**Uncharacterized protein LOC678627 (si:busm1-211o13.10) in Danio rerio**

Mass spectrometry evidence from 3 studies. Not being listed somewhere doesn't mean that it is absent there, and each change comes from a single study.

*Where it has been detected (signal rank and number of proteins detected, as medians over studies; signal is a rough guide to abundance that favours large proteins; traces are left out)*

- liver — rank 950 of 5200 (1 study)
- larval trunk — rank 2500 of 6800 (1 study)
- larva — rank 3800 of 6000 (1 study)